**Bos taurus ATP2A2 (Calcium-transporting ATPase)**

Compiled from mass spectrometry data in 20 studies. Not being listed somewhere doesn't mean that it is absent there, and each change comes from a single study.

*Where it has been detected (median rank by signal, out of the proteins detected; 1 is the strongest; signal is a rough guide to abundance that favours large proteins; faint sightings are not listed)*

- skeletal muscle — no. 73 of 580 (2 studies, 28 to 120)
- cumulus cells — no. 150 of 2100 (1 study)
- longissimus thoracis muscle — no. 91 of 600 (1 study)
- arcuate nucleus — no. 310 of 4300 (1 study)
- cerebral cortex — no. 190 of 1200 (1 study)
- rumen epithelium — no. 310 of 3000 (1 study)
- kidney — no. 420 of 5200 (1 study)
- MDBK cells (Bos taurus with Caprine alphaherpesvirus 1) — no. 340 of 3100 (1 study)
- blastocyst — no. 290 of 2200 (2 studies, 220 to 360)
- MDBK cells — no. 390 of 3100 (1 study)
- peripheral blood lymphocytes — no. 490 of 1900 (1 study)
- testis — no. 780 of 4400 (1 study)
- anterior pituitary — no. 860 of 3800 (1 study)
- embryo — no. 590 of 1700 (1 study)
- 4-6 cell embryo — no. 590 of 1600 (1 study)
- corpus luteum — no. 640 of 1700 (1 study)
- 8-12 cell embryo — no. 670 of 1600 (1 study)
- sperm — no. 1000 of 2500 (1 study)

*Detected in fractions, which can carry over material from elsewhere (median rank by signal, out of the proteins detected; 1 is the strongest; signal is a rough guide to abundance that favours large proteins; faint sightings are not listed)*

- heart, mitochondria — no. 120 of 3500 (1 study)

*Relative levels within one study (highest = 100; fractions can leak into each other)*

- blastocyst 100, 4-6 cell embryo 31, 8-12 cell embryo 26

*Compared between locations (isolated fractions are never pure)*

- endometrium vs oviduct [Bos taurus decellularized extracellular matrix]: 1.9× lower (n=10)
- outer cortex region 1 vs outer cortex region 2 [insoluble fraction of lens cortex fiber cells from bovine lenses]: 2.1× higher (n=4)